**Library-matched metabolites in Burkholderia thailandensis E264 cultures grown in LB**

Burkholderia thailandensis E264 is a soil bacterium related to the pathogen B. pseudomallei and is often used as a model for Burkholderia metabolism and quorum sensing. It was grown in LB broth with and without trimethoprim, an antibiotic that blocks bacterial dihydrofolate reductase and thereby folate synthesis. Whole cultures were analysed by LC-MS/MS, and compounds were named by matching their fragment spectra to a public spectral library.

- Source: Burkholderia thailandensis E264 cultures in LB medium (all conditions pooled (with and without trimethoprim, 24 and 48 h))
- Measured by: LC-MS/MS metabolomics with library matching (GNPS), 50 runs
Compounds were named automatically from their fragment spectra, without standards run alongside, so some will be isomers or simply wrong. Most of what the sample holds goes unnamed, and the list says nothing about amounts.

| molecule | runs found in |
| --- | --- |
| cyclo(Tyr-Pro) | 47/50 |
| Cyclo(Trp-Pro) | 21/50 |
| Lys-C8:0 | 14/50 |
| 4-Hydroxyquinoline | 8/50 |
| Phe-C8:0 | 6/50 |
| Phe-C10:0 | 3/50 |

Cyclo(Tyr-Pro) turns up in nearly every run, and N-acyl amino acids with C8 or C10 chains are also matched. The 4-hydroxyquinoline hit fits the 4-hydroxy-2-alkylquinolines that this species is known to make, although a library match cannot pin down the exact structure. Because LB is rich in peptides, some cyclic dipeptides may come from the medium rather than from the bacteria.